== Tyrosine phosphorylation in NMuMG mouse mammary epithelial cells expressing exon 18-truncated versus full-length Fgfr2 [1-326 of 1632] ==

NMuMG mouse mammary epithelial cells stably overexpressing Fgfr2, either full-length or lacking exon 18 (the receptor's C-terminal tail), were digested. Tyrosine-phosphorylated peptides were captured with an anti-phosphotyrosine antibody. Because FGFR2 is a tyrosine kinase, this enrichment focuses on the most direct layer of its signalling.

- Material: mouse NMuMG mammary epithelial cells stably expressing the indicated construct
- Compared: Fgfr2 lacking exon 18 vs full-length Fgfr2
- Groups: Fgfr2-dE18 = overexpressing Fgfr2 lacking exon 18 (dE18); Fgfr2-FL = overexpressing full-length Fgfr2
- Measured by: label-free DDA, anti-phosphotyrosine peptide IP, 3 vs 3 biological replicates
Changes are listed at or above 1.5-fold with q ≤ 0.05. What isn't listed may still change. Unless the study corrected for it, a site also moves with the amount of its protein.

Of 3764 phosphotyrosine sites compared, 818 were higher and 814 lower in “Fgfr2-dE18” than in “Fgfr2-FL”.

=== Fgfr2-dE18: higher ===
gene_name	site	accession	protein_name	fold_change	same_direction_in
Mpp1	Y331	P70290	55 kDa erythrocyte membrane protein	19-fold	3/3
Bltp3b	Y772	A2RSJ4	Bridge-like lipid transfer protein family member 3B	13-fold	3/3
Dock9	Y1246	Q8BIK4	Dedicator of cytokinesis protein 9	13-fold	3/3
Mtss1	Y398	Q8R1S4	Protein MTSS 1	12-fold	3/3
Mpp2	Y399	Q9WV34	MAGUK p55 subfamily member 2	9.2-fold	3/3
Mcts1	Y124	Q9DB27	Malignant T-cell-amplified sequence 1	8.3-fold	3/3
Dock7	Y522	Q8R1A4	Dedicator of cytokinesis protein 7	8-fold	3/3
Map1b	Y1917	P14873	Microtubule-associated protein 1B	7.9-fold	3/3
Stk3	Y402	Q9JI10	Serine/threonine-protein kinase 3	7.8-fold	3/3
Dlg1	Y754	Q811D0	Disks large homolog 1	7.5-fold	2/2
Rab9a	Y148	Q9R0M6	Ras-related protein Rab-9A	7.4-fold	3/3
Mtss1	Y397	Q8R1S4	Protein MTSS 1	7.2-fold	3/3
Rock2	Y1197	P70336	Rho-associated protein kinase 2	6.9-fold	3/3
Atp11c	Y519	Q9QZW0	Phospholipid-transporting ATPase 11C	6.7-fold	3/3
Xkr5	Y472	Q5GH66	XK-related protein 5	6.6-fold	3/3
Map1b	Y1866	P14873	Microtubule-associated protein 1B	6.6-fold	3/3
Podxl	Y452	Q9R0M4	Podocalyxin	6.6-fold	3/3
Dlg1	Y896	Q811D0	Disks large homolog 1	6.5-fold	3/3
Dlg3	Y840	P70175	Disks large homolog 3	6.5-fold	3/3
Akr1c13	Y53	Q8VC28	Aldo-keto reductase family 1 member C13	6.5-fold	3/3
Dock9	Y351	Q8BIK4	Dedicator of cytokinesis protein 9	6.4-fold	3/3
Nhsl1	Y133	Q8CAF4	NHS-like protein 1	6.1-fold	2/2
F2r	Y425	P30558	Proteinase-activated receptor 1	6-fold	3/3
Arhgef3	Y6	Q91X46	Rho guanine nucleotide exchange factor 3	6-fold	3/3
Araf	Y155	P04627	Serine/threonine-protein kinase A-Raf	5.9-fold	3/3
Cd38	Y4	P56528	ADP-ribosyl cyclase/cyclic ADP-ribose hydrolase 1	5.9-fold	3/3
Pkn2	Y675	Q8BWW9	Serine/threonine-protein kinase N2	5.9-fold	2/2
Palm	Y205	Q9Z0P4	Paralemmin-1	5.7-fold	3/3
Cnksr2	Y509	Q80YA9	Connector enhancer of kinase suppressor of ras 2	5.7-fold	3/3
Rap2c	Y166	Q8BU31	Ras-related protein Rap-2c	5.6-fold	3/3
Gpsm3	Y107	Q3U1Z5	G-protein-signaling modulator 3	5.6-fold	3/3
Usp15	Y479	Q8R5H1	Ubiquitin carboxyl-terminal hydrolase 15	5.4-fold	3/3
Rock2	Y1255	P70336	Rho-associated protein kinase 2	5.4-fold	2/2
Sav1	Y159	Q8VEB2	Protein salvador homolog 1	5.4-fold	3/3
Sav1	Y157	Q8VEB2	Protein salvador homolog 1	5.4-fold	3/3
Cbfb	Y85	Q08024	Core-binding factor subunit beta	5.4-fold	3/3
Tcim	Y25	Q9D915	Transcriptional and immune response regulator	5.3-fold	3/3
Rtkn	Y137	Q8C6B2	Rhotekin	5.2-fold	3/3
Exoc7	Y90	O35250	Exocyst complex component 7	5.2-fold	2/2
Cox19	Y58	Q8K0C8	Cytochrome c oxidase assembly protein COX19	5.1-fold	3/3
Esyt1	Y664	Q3U7R1	Extended synaptotagmin-1	5.1-fold	2/2
Lmtk2	Y551	Q3TYD6	Serine/threonine-protein kinase LMTK2	5.1-fold	3/3
Dlg1	Y399	Q811D0	Disks large homolog 1	5.1-fold	3/3
Eeig2	Y332	Q8BQS4	EEIG family member 2	5-fold	3/3
Pkp4	Y1141	Q68FH0	Plakophilin-4	4.9-fold	3/3
Slc6a8	Y11	Q8VBW1	Sodium- and chloride-dependent creatine transporter 1	4.9-fold	3/3
Ccdc88c	Y1553	Q6VGS5	Protein Daple	4.9-fold	3/3
Cdc42ep1	Y154	Q91W92	Cdc42 effector protein 1	4.9-fold	3/3
Cttn	Y265	Q60598	Src substrate cortactin	4.9-fold	3/3
Cldn23	Y209	Q9D7D7	Claudin-23	4.8-fold	3/3
Micall1	Y751	Q8BGT6	MICAL-like protein 1	4.8-fold	3/3
Pkn2	Y623	Q8BWW9	Serine/threonine-protein kinase N2	4.7-fold	3/3
Reps1	Y126	O54916	RalBP1-associated Eps domain-containing protein 1	4.7-fold	3/3
Erbin	Y1371	Q80TH2	Erbin	4.7-fold	3/3
Spred3	Y217	Q6P6N5	Sprouty-related, EVH1 domain-containing protein 3	4.7-fold	3/3
Rasa3	Y37	Q60790	Ras GTPase-activating protein 3	4.6-fold	3/3
Tbc1d10a	Y328	P58802	TBC1 domain family member 10A	4.6-fold	3/3
Megf10	Y1048	Q6DIB5	Multiple epidermal growth factor-like domains protein 10	4.6-fold	3/3
Gnaq	Y356	P21279	Guanine nucleotide-binding protein G(q) subunit alpha	4.6-fold	3/3
Sms	Y147	P97355	Spermine synthase	4.5-fold	3/3
Ctnnd1	Y335	P30999	Catenin delta-1	4.5-fold	3/3
Pik3c2a	Y542	Q61194	Phosphatidylinositol 4-phosphate 3-kinase C2 domain-containing subunit alpha	4.5-fold	3/3
Krt8	Y380	P11679	Keratin, type II cytoskeletal 8	4.5-fold	3/3
Myo1d	Y435	Q5SYD0	Unconventional myosin-Id	4.5-fold	3/3
Lats1	Y283	Q8BYR2	Serine/threonine-protein kinase LATS1	4.4-fold	2/2
Dbn1	Y654	Q9QXS6	Drebrin	4.4-fold	3/3
Rhobtb2	Y690	Q91V93	Rho-related BTB domain-containing protein 2	4.4-fold	2/2
Exoc2	Y113	Q9D4H1	Exocyst complex component 2	4.4-fold	2/2
Nbea	Y1224	Q9EPN1	Neurobeachin	4.4-fold	3/3
Myh9	Y11	Q8VDD5	Myosin-9	4.4-fold	3/3
Ppp1r18	Y272	Q8BQ30	Phostensin	4.3-fold	3/3
Ptpn9	Y565	O35239	Tyrosine-protein phosphatase non-receptor type 9	4.3-fold	2/2
Lmtk2	Y550	Q3TYD6	Serine/threonine-protein kinase LMTK2	4.3-fold	3/3
Epn1	Y111	Q80VP1	Epsin-1	4.3-fold	3/3
Capn2	Y377	O08529	Calpain-2 catalytic subunit	4.2-fold	3/3
Ncs1	Y115	Q8BNY6	Neuronal calcium sensor 1	4.2-fold	3/3
Ptpn18	Y381	Q61152	Tyrosine-protein phosphatase non-receptor type 18	4.2-fold	3/3
Hnrnpk	Y280	P61979	Heterogeneous nuclear ribonucleoprotein K	4.2-fold	3/3
Dlg1	Y761	Q811D0	Disks large homolog 1	4.1-fold	3/3
Slc20a2	Y434	Q80UP8	Sodium-dependent phosphate transporter 2	4.1-fold	2/2
Actg1	Y218	P63260	Actin, cytoplasmic 2	4.1-fold	3/3
Rpl31	Y103	P62900	Large ribosomal subunit protein eL31	4-fold	3/3

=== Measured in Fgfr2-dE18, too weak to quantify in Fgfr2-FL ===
gene_name	site	protein_id	name	replicates_detected
Psma2	Y6	P49722	Proteasome subunit alpha type-2	3/3
Dlg5	Y429	E9Q9R9	Disks large homolog 5	3/3
Plin2	Y33	P43883	Perilipin-2	3/3
Capzb	Y232	P47757	F-actin-capping protein subunit beta	3/3
Pip4k2a	Y93	O70172	Phosphatidylinositol 5-phosphate 4-kinase type-2 alpha	3/3
Serpinb2	Y66	P12388	Plasminogen activator inhibitor 2, macrophage	3/3
Rin2	Y799	Q9D684	Ras and Rab interactor 2	3/3
Slc20a2	Y389	Q80UP8	Sodium-dependent phosphate transporter 2	3/3
Rock2	Y1318	P70336	Rho-associated protein kinase 2	3/3
Cnksr2	Y535	Q80YA9	Connector enhancer of kinase suppressor of ras 2	3/3
Snx9	Y219	Q91VH2	Sorting nexin-9	3/3
Cask	Y788	O70589	Peripheral plasma membrane protein CASK	3/3
Serpinb2	Y90	P12388	Plasminogen activator inhibitor 2, macrophage	3/3
Tuba1c	Y432	P68373	Tubulin alpha-1C chain	3/3
Septin1	Y5	P42209	Septin-1	3/3
Gna13	Y308	P27601	Guanine nucleotide-binding protein subunit alpha-13	3/3
Sema5a	Y1067	Q62217	Semaphorin-5A	3/3
Rap1gap2	Y66	Q5SVL6	Rap1 GTPase-activating protein 2	3/3
Tmem132a	Y1010	Q922P8	Transmembrane protein 132A	3/3
Selp	Y764	Q01102	P-selectin	3/3
Rap1gap	Y170	A2ALS5	Rap1 GTPase-activating protein 1	3/3
Myo5b	Y1034	P21271	Unconventional myosin-Vb	3/3
Ppfibp1	Y28	Q8C8U0	Liprin-beta-1	3/3
Lpp	Y356	Q8BFW7	Lipoma-preferred partner homolog	3/3
Tnrc6b	Y1411	Q8BKI2	Trinucleotide repeat-containing gene 6B protein	3/3
Tmem184b	Y364	Q8BG09	Transmembrane protein 184B	3/3
Pcyt2	Y51	Q922E4	Ethanolamine-phosphate cytidylyltransferase	3/3
Tnfsf9	Y58	P41274	Tumor necrosis factor ligand superfamily member 9	3/3
Dock4	Y167	P59764	Dedicator of cytokinesis protein 4	3/3
Fcrl1	Y327	Q8R4Y0	Fc receptor-like protein 1	3/3
Ncs1	Y21	Q8BNY6	Neuronal calcium sensor 1	3/3
Casp3	Y203	P70677	Caspase-3	3/3
Arhgap39	Y390	P59281	Rho GTPase-activating protein 39	3/3
Pak1	Y285	O88643	Serine/threonine-protein kinase PAK 1	3/3
Fcho2	Y675	Q3UQN2	F-BAR domain only protein 2	3/3
Sptan1	Y1579	P16546	Spectrin alpha chain, non-erythrocytic 1	3/3
Melk	Y10	Q61846	Maternal embryonic leucine zipper kinase	3/3
Msn	Y205	P26041	Moesin	3/3
Gpr149	Y434	Q3UVY1	Probable G-protein coupled receptor 149	3/3
Sh3rf1	Y457	Q69ZI1	E3 ubiquitin-protein ligase SH3RF1	3/3
Ajuba	Y213	Q91XC0	LIM domain-containing protein ajuba	3/3
Krt8	Y149	P11679	Keratin, type II cytoskeletal 8	3/3
Cacnb3	Y429 and/or Y433	P54285	Voltage-dependent L-type calcium channel subunit beta-3	3/3
Rtkn	Y450	Q8C6B2	Rhotekin	3/3
Mdh1	Y192	P14152	Malate dehydrogenase, cytoplasmic	3/3
Sema5a	Y1063	Q62217	Semaphorin-5A	3/3
Prickle1	Y794	Q3U5C7	Prickle-like protein 1	3/3
Eps8	Y497	Q08509	Epidermal growth factor receptor kinase substrate 8	3/3
Mtres1	Y132	Q9CQF4	Mitochondrial transcription rescue factor 1	3/3
Mpp7	Y440	Q8BVD5	MAGUK p55 subfamily member 7	3/3
Amotl1	Y702	Q9D4H4	Angiomotin-like protein 1	3/3
Tiam1	Y1323	Q60610	Rho guanine nucleotide exchange factor TIAM1	3/3
Tprg1l	Y57	Q9DBS2	Tumor protein p63-regulated gene 1-like protein	3/3
Lsm12	Y103	Q9D0R8	Protein LSM12	3/3
Cyb5r3	Y43	Q9DCN2	NADH-cytochrome b5 reductase 3	3/3
Il17rd	Y343	Q8JZL1	Interleukin-17 receptor D	3/3
Tprn	Y593	A2AI08	Taperin	3/3
Eif3d	Y50	O70194	Eukaryotic translation initiation factor 3 subunit D	3/3
Ube2z	Y280	Q3UE37	Ubiquitin-conjugating enzyme E2 Z	3/3
Rasa3	Y167	Q60790	Ras GTPase-activating protein 3	3/3
Tsc1	Y297	Q9EP53	Hamartin	3/3
Dvl1	Y17	P51141	Segment polarity protein dishevelled homolog DVL-1	3/3
Arhgap39	Y185	P59281	Rho GTPase-activating protein 39	3/3
Polr2i	Y54	P60898	DNA-directed RNA polymerase II subunit RPB9	3/3
Rpl10	Y57	Q6ZWV3	Large ribosomal subunit protein uL16	3/3
Megf10	Y1075 and/or Y1099	Q6DIB5	Multiple epidermal growth factor-like domains protein 10	3/3
Arhgef5	Y1084	E9Q7D5	Rho guanine nucleotide exchange factor 5	3/3
Slitrk6	Y819	Q8C110	SLIT and NTRK-like protein 6	3/3
Dpysl3	Y477	Q62188	Dihydropyrimidinase-related protein 3	3/3
Tut7	Y140	Q5BLK4	Terminal uridylyltransferase 7	3/3
Exoc7	Y125	O35250	Exocyst complex component 7	3/3
Paics	Y231	Q9DCL9	Bifunctional phosphoribosylaminoimidazole carboxylase/phosphoribosylaminoimidazole succinocarboxamide synthetase	3/3
Dlg3	Y769	P70175	Disks large homolog 3	3/3
Nhsl1	Y1102	Q8CAF4	NHS-like protein 1	3/3
Sdcbp2	Y5	Q99JZ0	Syntenin-2	3/3
Eepd1	Y70	Q3TGW2	Endonuclease/exonuclease/phosphatase family domain-containing protein 1	3/3
Rasa3	Y537	Q60790	Ras GTPase-activating protein 3	3/3
Pstpip2	Y329	Q99M15	Proline-serine-threonine phosphatase-interacting protein 2	3/3
Vps25	Y112	Q9CQ80	Vacuolar protein-sorting-associated protein 25	3/3
Uba1	Y273	Q02053	Ubiquitin-like modifier-activating enzyme 1	3/3
Akr1a1	Y210	Q9JII6	Aldo-keto reductase family 1 member A1	3/3
Polr2l	Y62	P62876	DNA-directed RNA polymerases I, II, and III subunit RPABC5	3/3
Adcy7	Y911	P51829	Adenylate cyclase type 7	3/3

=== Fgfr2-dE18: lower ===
gene_name	residue	protein_id	name	fold_change	same_direction_in
Afap1l2	Y383	Q5DTU0	Actin filament-associated protein 1-like 2	130-fold	2/2
Rhbdf2	Y199	Q80WQ6	Inactive rhomboid protein 2	38-fold	2/2
Rps6ka3	Y488	P18654	Ribosomal protein S6 kinase alpha-3	26-fold	3/3
Pxn	Y88	Q8VI36	Paxillin	25-fold	3/3
Golim4	Y633	Q8BXA1	Golgi integral membrane protein 4	23-fold	3/3
Sult2b1	Y254	O35400	Sulfotransferase 2B1	16-fold	2/2
Mob4	Y141	Q6PEB6	MOB-like protein phocein	13-fold	2/2
Bcar1	Y253	Q61140	Breast cancer anti-estrogen resistance protein 1	11-fold	2/2
Bcar1	Y291	Q61140	Breast cancer anti-estrogen resistance protein 1	10-fold	2/2
Bcar1	Y391	Q61140	Breast cancer anti-estrogen resistance protein 1	9.7-fold	2/2
Gpr137b	Y323	Q8BNQ3	Integral membrane protein GPR137B	9.6-fold	2/2
Sdc1	Y300	P18828	Syndecan-1	9-fold	3/3
Ptk2b	Y579	Q9QVP9	Protein-tyrosine kinase 2-beta	8.9-fold	3/3
Dyrk1a	Y145	Q61214	Dual specificity tyrosine-phosphorylation-regulated kinase 1A	8.9-fold	2/2
Myo1e	Y623	E9Q634	Unconventional myosin-Ie	8.8-fold	2/2
Ptk2b	Y580	Q9QVP9	Protein-tyrosine kinase 2-beta	8.6-fold	3/3
Plcl2	Y906	Q8K394	Inactive phospholipase C-like protein 2	8.5-fold	3/3
Git1	Y607	Q68FF6	ARF GTPase-activating protein GIT1	8.4-fold	3/3
Ctnna1	Y619	P26231	Catenin alpha-1	8.4-fold	3/3
Riok3	Y305	Q9DBU3	Serine/threonine-protein kinase RIO3	8.3-fold	2/2
Tmem106b	Y85	Q80X71	Transmembrane protein 106B	8-fold	2/2
Stat5a	Y694	P42230	Signal transducer and activator of transcription 5A	7.7-fold	2/2
Magi3	Y356	Q9EQJ9	Membrane-associated guanylate kinase, WW and PDZ domain-containing protein 3	7.7-fold	3/3
Pxn	Y76	Q8VI36	Paxillin	7.6-fold	3/3
Sorbs2	Y312	Q3UTJ2	Sorbin and SH3 domain-containing protein 2	7.4-fold	3/3
Pik3ap1	Y570	Q9EQ32	Phosphoinositide 3-kinase adapter protein 1	7.4-fold	3/3
Sorbs2	Y231	Q3UTJ2	Sorbin and SH3 domain-containing protein 2	7.4-fold	3/3
Csnk2a1	Y12	Q60737	Casein kinase II subunit alpha	7.4-fold	2/2
Bcar1	Y310	Q61140	Breast cancer anti-estrogen resistance protein 1	7.3-fold	3/3
Tns3	Y354	Q5SSZ5	Tensin-3	7.2-fold	3/3
Crim1	Y1034	Q9JLL0	Cysteine-rich motor neuron 1 protein	7.1-fold	2/2
Tjp1	Y1145	P39447	Tight junction protein 1	7.1-fold	3/3
Son	Y944	Q9QX47	Protein SON	7-fold	2/2
Sorbs2	Y922	Q3UTJ2	Sorbin and SH3 domain-containing protein 2	7-fold	2/2
Iqgap1	Y1510	Q9JKF1	Ras GTPase-activating-like protein IQGAP1	6.8-fold	3/3
Bcar1	Y238	Q61140	Breast cancer anti-estrogen resistance protein 1	6.8-fold	3/3
Pik3r1	Y556	P26450	Phosphatidylinositol 3-kinase regulatory subunit alpha	6.8-fold	2/2
Mapk12	Y185	O08911	Mitogen-activated protein kinase 12	6.7-fold	3/3
Pxn	Y118	Q8VI36	Paxillin	6.7-fold	3/3
Pkp4	Y414	Q68FH0	Plakophilin-4	6.7-fold	2/2
Flot2	Y241	Q60634	Flotillin-2	6.6-fold	2/2
Tjp1	Y1164	P39447	Tight junction protein 1	6.6-fold	2/2
Shb	Y330	Q6PD21	SH2 domain-containing adapter protein B	6.6-fold	3/3
Crkl	Y132	P47941	Crk-like protein	6.5-fold	3/3
Gga2	Y423	Q6P5E6	ADP-ribosylation factor-binding protein GGA2	6.5-fold	2/2
Ptk2	Y194	P34152	Focal adhesion kinase 1	6.5-fold	2/2
Ncoa7	Y90	Q6DFV7	Nuclear receptor coactivator 7	6.5-fold	3/3
Gab1	Y407	Q9QYY0	GRB2-associated-binding protein 1	6.4-fold	2/2
Ptk2	Y577	P34152	Focal adhesion kinase 1	6.3-fold	3/3
Rps27a	Y105	P62983	Ubiquitin-ribosomal protein eS31 fusion protein	6.2-fold	3/3
Epha7	Y791	Q61772	Ephrin type-A receptor 7	6.2-fold	3/3
Tns3	Y601	Q5SSZ5	Tensin-3	6.2-fold	3/3
Sorbs2	Y1176	Q3UTJ2	Sorbin and SH3 domain-containing protein 2	6.1-fold	2/2
Hnrnpab	Y282	Q99020	Heterogeneous nuclear ribonucleoprotein A/B	6.1-fold	3/3
Mmp25	Y493	Q3U435	Matrix metalloproteinase-25	6.1-fold	2/2
Flnb	Y1687	Q80X90	Filamin-B	6.1-fold	2/2
Sorbs2	Y1102	Q3UTJ2	Sorbin and SH3 domain-containing protein 2	6-fold	3/3
Yes1	Y535	Q04736	Tyrosine-protein kinase Yes	6-fold	3/3
Tjp2	Y486	Q9Z0U1	Tight junction protein 2	5.9-fold	2/2
Casp7	Y58	P97864	Caspase-7	5.7-fold	3/3
Samhd1	Y186	Q60710	Deoxynucleoside triphosphate triphosphohydrolase SAMHD1	5.7-fold	3/3
Rps27a	Y59	P62983	Ubiquitin-ribosomal protein eS31 fusion protein	5.7-fold	3/3
Irs2	Y734	P81122	Insulin receptor substrate 2	5.7-fold	3/3
Vangl1	Y346	Q80Z96	Vang-like protein 1	5.6-fold	3/3
Bcar1	Y414	Q61140	Breast cancer anti-estrogen resistance protein 1	5.6-fold	3/3
Tjp1	Y1521	P39447	Tight junction protein 1	5.6-fold	3/3
Ptk2b	Y849	Q9QVP9	Protein-tyrosine kinase 2-beta	5.5-fold	3/3
Tns3	Y579	Q5SSZ5	Tensin-3	5.5-fold	3/3
Cldn2	Y195	O88552	Claudin-2	5.5-fold	3/3
Shb	Y291	Q6PD21	SH2 domain-containing adapter protein B	5.4-fold	3/3
Tns2	Y705	Q8CGB6	Tensin-2	5.4-fold	3/3
Stat5b	Y699	P42232	Signal transducer and activator of transcription 5B	5.4-fold	2/2
Vangl1	Y314	Q80Z96	Vang-like protein 1	5.4-fold	2/2
Bmp2k	Y993	Q91Z96	BMP-2-inducible protein kinase	5.3-fold	2/2
Tns3	Y773	Q5SSZ5	Tensin-3	5.3-fold	3/3
Sorbs1	Y325	Q62417	Sorbin and SH3 domain-containing protein 1	5.2-fold	3/3
Tns3	Y849	Q5SSZ5	Tensin-3	5.2-fold	3/3
Pdlim1	Y319	O70400	PDZ and LIM domain protein 1	5.2-fold	2/2
Nhlrc2	Y403	Q8BZW8	NHL repeat-containing protein 2	5.2-fold	3/3
Arhgap42	Y759	B2RQE8	Rho GTPase-activating protein 42	5.2-fold	3/3
Ckap2	Y174	Q3V1H1	Cytoskeleton-associated protein 2	5.2-fold	3/3
Sorbs2	Y1087	Q3UTJ2	Sorbin and SH3 domain-containing protein 2	5.1-fold	2/2

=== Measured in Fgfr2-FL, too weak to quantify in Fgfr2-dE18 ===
gene_name	residue	protein_id	description	replicates_detected
Fgfr2	Y710	Fgfr2-Bicc1-T2A-Puro	Fibroblast growth factor receptor 2	3/3
Fgfr2	Y717	Fgfr2-Bicc1-T2A-Puro	Fibroblast growth factor receptor 2	3/3
Sptan1	Y2423	P16546	Spectrin alpha chain, non-erythrocytic 1	3/3
Serbp1	Y207	Q9CY58	SERPINE1 mRNA-binding protein 1	3/3
Afap1l2	Y124	Q5DTU0	Actin filament-associated protein 1-like 2	3/3
Irs2	Y970	P81122	Insulin receptor substrate 2	3/3
Slc12a7	Y92	Q9WVL3	Solute carrier family 12 member 7	3/3
Eef1a1	Y177	P10126	Elongation factor 1-alpha 1	3/3
Erbb3	Y1325	Q61526	Receptor tyrosine-protein kinase erbB-3	3/3
Git1	Y563	Q68FF6	ARF GTPase-activating protein GIT1	3/3
Bcar1	Y271	Q61140	Breast cancer anti-estrogen resistance protein 1	3/3
Afap1l2	Y301	Q5DTU0	Actin filament-associated protein 1-like 2	3/3
Pdlim1	Y149	O70400	PDZ and LIM domain protein 1	3/3
Tigit	Y224 and/or Y230	P86176	T-cell immunoreceptor with Ig and ITIM domains	3/3
Pdlim1	Y142	O70400	PDZ and LIM domain protein 1	3/3
Tjp1	Y1003	P39447	Tight junction protein 1	3/3
Flnb	Y2581	Q80X90	Filamin-B	3/3
Ptpn11	Y547	P35235	Tyrosine-protein phosphatase non-receptor type 11	3/3
Dhx58	Y479	Q99J87	ATP-dependent RNA helicase DHX58	3/3
Lig3	Y772	P97386	DNA ligase 3	3/3
Parm1	Y282	Q923D3	Prostate androgen-regulated mucin-like protein 1 homolog	3/3
Afap1l2	Y459	Q5DTU0	Actin filament-associated protein 1-like 2	3/3
Plcg1	Y506	Q62077	1-phosphatidylinositol 4,5-bisphosphate phosphodiesterase gamma-1	3/3
Rhot1	Y478	Q8BG51	Mitochondrial Rho GTPase 1	3/3
Fgfr2-Bicc1-T2A-Puro	Y684	Fgfr2-Bicc1-T2A-Puro		3/3
Adgrl2	Y1269	Q8JZZ7	Adhesion G protein-coupled receptor L2	3/3
Slitrk5	Y931	Q810B7	SLIT and NTRK-like protein 5	3/3
Lgals9	Y70	O08573	Galectin-9	3/3
Mitd1	Y158	Q8VDV8	MIT domain-containing protein 1	3/3
Glis2	Y304	Q8VDL9	Zinc finger protein GLIS2	3/3
Lims1	Y304	Q99JW4	LIM and senescent cell antigen-like-containing domain protein 1	3/3
Myof	Y922	Q69ZN7	Myoferlin	3/3
Frk	Y106	Q922K9	Tyrosine-protein kinase FRK	3/3
Plcg1	Y481	Q62077	1-phosphatidylinositol 4,5-bisphosphate phosphodiesterase gamma-1	3/3
Tom1l1	Y11	Q923U0	TOM1-like protein 1	3/3
Irs2	Y624	P81122	Insulin receptor substrate 2	3/3
Tln1	Y1893	P26039	Talin-1	3/3
Ablim1	Y450	Q8K4G5	Actin-binding LIM protein 1	3/3
Slc27a1	Y466	Q60714	Long-chain fatty acid transport protein 1	3/3
Rps6ka3	Y644	P18654	Ribosomal protein S6 kinase alpha-3	3/3
Sorbs2	Y295	Q3UTJ2	Sorbin and SH3 domain-containing protein 2	3/3
Myof	Y1580	Q69ZN7	Myoferlin	3/3
Syk	Y317	P48025	Tyrosine-protein kinase SYK	3/3
Flnb	Y511	Q80X90	Filamin-B	3/3
Afap1l2	Y56	Q5DTU0	Actin filament-associated protein 1-like 2	3/3
Wbp1l	Y84	Q8BGW2	WW domain binding protein 1-like	3/3
Mtcp1	Y25	Q60945	Protein p13 MTCP-1	3/3
Vti1a	Y136	O89116	Vesicle transport through interaction with t-SNAREs homolog 1A	3/3
Unc5b	Y774	Q8K1S3	Netrin receptor UNC5B	3/3
Ctnna1	Y237	P26231	Catenin alpha-1	3/3
Tjp1	Y1345	P39447	Tight junction protein 1	3/3
Bcar1	Y331	Q61140	Breast cancer anti-estrogen resistance protein 1	3/3
Tec	Y518	P24604	Tyrosine-protein kinase Tec	3/3
Afap1l2	Y54	Q5DTU0	Actin filament-associated protein 1-like 2	3/3
Pak2	Y453	Q8CIN4	Serine/threonine-protein kinase PAK 2	3/3
Shf	Y64	Q8CG80	SH2 domain-containing adapter protein F	3/3
Scn5a	Y1891	Q9JJV9	Sodium channel protein type 5 subunit alpha	3/3
Sptan1	Y1176	P16546	Spectrin alpha chain, non-erythrocytic 1	3/3
Calu	Y47	O35887	Calumenin	3/3
Myof	Y1803	Q69ZN7	Myoferlin	3/3
Cep57	Y276	Q8CEE0	Centrosomal protein of 57 kDa	3/3
Gsta1	Y132	P13745	Glutathione S-transferase A1	3/3
Cfap97	Y496	Q6ZPR1	Cilia- and flagella-associated protein 97	3/3
Pkp4	Y1137	Q68FH0	Plakophilin-4	3/3
Fchsd2	Y659	Q3USJ8	F-BAR and double SH3 domains protein 2	3/3
Nol9	Y262	Q3TZX8	Polynucleotide 5'-hydroxyl-kinase NOL9	3/3
Slitrk5	Y750	Q810B7	SLIT and NTRK-like protein 5	3/3
Ablim1	Y761	Q8K4G5	Actin-binding LIM protein 1	3/3
Prag1	Y238	Q571I4	Inactive tyrosine-protein kinase PRAG1	3/3
Fam76b	Y7	Q80XP8	Protein FAM76B	3/3
Git1	Y224	Q68FF6	ARF GTPase-activating protein GIT1	3/3
Rps13	Y38	P62301	Small ribosomal subunit protein uS15	3/3
Mcam	Y643	Q8R2Y2	Cell surface glycoprotein MUC18	3/3
Tubb5	Y310	P99024	Tubulin beta-5 chain	3/3
Irs2	Y649	P81122	Insulin receptor substrate 2	3/3
Tln1	Y26	P26039	Talin-1	3/3
Stat5a	Y90	P42230	Signal transducer and activator of transcription 5A	3/3
Jcad	Y113	Q5DTX6	Junctional cadherin 5-associated protein	3/3
Pold4	Y11	Q9CWP8	DNA polymerase delta subunit 4	3/3

Many tyrosine sites on focal-adhesion proteins, such as Bcar1 (p130Cas), paxillin, Ptk2b and Git1, are lower with the truncated receptor. Sites on MAGUK scaffolds (Mpp1, Mpp2, Dlg1, Dlg3) and on Dock7 and Dock9 are higher. Fgfr2 Y710 and Y717 are detected only in the full-length line, which may partly reflect transgene level as well as signalling.